## Ubiquitin carboxyl-terminal hydrolase 40 (Usp40) in Mus musculus

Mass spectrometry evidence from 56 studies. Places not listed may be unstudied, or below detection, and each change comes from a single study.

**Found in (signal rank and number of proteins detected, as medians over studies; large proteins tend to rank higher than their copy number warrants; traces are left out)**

- spermatocytes: rank 2500 of 7000 (1 study)
- round spermatids: rank 2500 of 6100 (2 studies, 2200 to 2800)
- Hepa 1-6 cells: rank 2900 of 7800 (1 study)
- spermatogonia: rank 3300 of 7300 (1 study)
- cortical astrocytes: rank 3100 of 6500 (1 study)
- MH22a cells: rank 3100 of 6300 (1 study)
- testis: rank 3400 of 7200 (5 studies, 1800 to 4300)
- subcutaneous adipose tissue: rank 3900 of 8700 (1 study)
- calvarial osteoblasts: rank 3000 of 4800 (1 study)
- embryo head: rank 3700 of 7400 (1 study)
- mini-oocytes: rank 3300 of 6000 (1 study)
- podocytes: rank 3700 of 7400 (1 study)
- visceral adipose tissue: rank 4200 of 8700 (1 study)
- brown adipose tissue: rank 4000 of 7900 (1 study)
- liver: rank 3900 of 7100 (14 studies, middle half 3400 to 4800)
- N9 microglia: rank 3700 of 6300 (1 study)
- B16-F10 cells: rank 4000 of 7400 (1 study)
- lung fibroblasts: rank 4000 of 7100 (1 study)
- adipose tissue: rank 3800 of 6500 (1 study)
- hepatoma cells: rank 4500 of 8600 (1 study)
- skin fibroblasts: rank 3500 of 5400 (1 study)
- muscle stem cells: rank 4100 of 6900 (1 study)
- primary myoblasts: rank 3900 of 6000 (1 study)
- spinal cord neural stem cells: rank 3700 of 5400 (1 study)
- tenocytes: rank 4000 of 6200 (1 study)
- C2C12 cells: rank 4000 of 6100 (2 studies, 3400 to 4600)
- fibroblasts: rank 4600 of 7900 (1 study)
- spinal cord stem cell cultures: rank 4600 of 7700 (1 study)
- embryonic stem cells: rank 4500 of 7200 (1 study)
- kidney glomerulus: rank 5000 of 8800 (1 study)
- embryonic fibroblasts: rank 4400 of 6700 (3 studies, 3700 to 5600)
- CD8+ T cells: rank 4800 of 7700 (1 study)
- kidney: rank 5700 of 11000 (1 study)
- MIN6 cells: rank 5500 of 8300 (1 study)
- glomeruli: rank 6200 of 9700 (1 study)
- lung: rank 6800 of 9700 (1 study)
- brain: rank 7100 of 11000 (1 study)

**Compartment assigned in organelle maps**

- cytoplasm: liver

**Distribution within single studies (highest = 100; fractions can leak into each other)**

- liver 100, kidney 76, brain 42

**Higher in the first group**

- splenic CD23+ B cells from mice, purified and stimulated in vitro | TLR9 ligand added vs none, in wild-type B cells stimulated with anti-IgM and anti-CD40 | 1.4-fold (n=4)
- splenic CD23+ B cells from mice, purified and stimulated in vitro | TLR9 ligand added vs none, in Rock1 knockout B cells stimulated with anti-IgM and anti-CD40 | 1.4-fold (n=4)
- decellularized extracellular matrix of colon from mice | DSS colitis day 10 vs healthy | 1.8-fold (n=5)
- MutuDC dendritic cell line from mouse | CpG vs mock | 4.7-fold (n=3)
- sorted male germ cells from mouse testis | zygotene vs leptotene spermatocytes | 1.5-fold (n=3)

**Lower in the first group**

- interscapular brown adipose tissue of mice | high-fat diet vs normal chow diet | 1.4-fold (n=4)
- EpCAM+ colonic epithelial cells sorted from distal colon of C57BL/6 mice | wild-type C. rodentium-attached cells (6 dpi) vs uninfected | 1.7-fold (n=3)
- EpCAM+ colonic epithelial cells sorted from distal colon of C57BL/6 mice | CRM12 C. rodentium-attached cells (6 dpi) vs uninfected | 1.7-fold (n=3)
- mouse embryonic fibroblasts and early iPSC colonies during reprogramming with Yamanaka factors | CYLD-deficient vs wild-type, day 4 of reprogramming | 1.7-fold (n=3)
- mouse Hepa1-6 hepatoma cells | 6-AN/Cys@ZIF-8 (24 h) vs untreated | 1.6-fold (n=4)

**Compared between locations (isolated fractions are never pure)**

- Mus musculus nuclear extract | kidney vs liver, ZT4 | 1.8-fold lower (n=3)
- Mus musculus nuclear extract | kidney vs liver, ZT7 | 3.9-fold lower (n=3)
- Mus musculus nuclear extract | kidney vs liver, ZT10 | 2.1-fold lower (n=3)
- Mus musculus | liver vs brain | 2.4-fold higher (n=2)